== Candida albicans RPG1A (Eukaryotic translation initiation factor 3 subunit A) ==

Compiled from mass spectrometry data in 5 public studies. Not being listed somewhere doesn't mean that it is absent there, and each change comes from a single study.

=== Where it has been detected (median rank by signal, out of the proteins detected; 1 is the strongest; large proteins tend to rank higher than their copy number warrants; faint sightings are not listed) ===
cultured cells  #290 of 3600 (3 studies, 220 to 330)
bone marrow-derived macrophages (Mus musculus with Candida albicans)  #1400 of 9300 (1 study)

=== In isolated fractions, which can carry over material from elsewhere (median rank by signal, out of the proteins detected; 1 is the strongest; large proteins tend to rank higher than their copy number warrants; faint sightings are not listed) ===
cultured cells, mitochondria  #240 of 2000 (1 study)